ClC-c (Chloride channel protein) in Drosophila melanogaster

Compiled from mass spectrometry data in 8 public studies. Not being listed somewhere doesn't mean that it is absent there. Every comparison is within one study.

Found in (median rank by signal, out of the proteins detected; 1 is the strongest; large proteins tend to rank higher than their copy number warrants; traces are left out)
* larva — #660 of 5000 (1 study)
* prepupa — #950 of 6900 (1 study)
* whole body — #2200 of 4900 (2 studies, 1100 to 3400)
* S2R+ cells — #2400 of 4200 (1 study)
* head — #2700 of 5300 (3 studies, 2400 to 3000)

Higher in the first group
* Lsp2 knockdown vs control — Drosophila melanogaster prepupae — 1.6-fold (n=6)

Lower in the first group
* P. entomophila infection (16 h) vs uninfected — dissected guts of adult male Drosophila melanogaster — 2.1-fold (n=5)
* P. entomophila infection (16 h) vs uninfected — dissected guts of adult female Drosophila melanogaster — 2.1-fold (n=5)
* Fl(2)d knockdown vs lacZ control knockdown — Drosophila S2R+ cells — 1.6-fold (n=4)

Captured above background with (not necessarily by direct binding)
* active TurboID-Rab2 Q65L vs inactive TurboID-Rab2 S20N — streptavidin pull-downs of biotinylated proteins from flies with pan-neuronal expression of TurboID-Rab2 — 3.9-fold (n=4)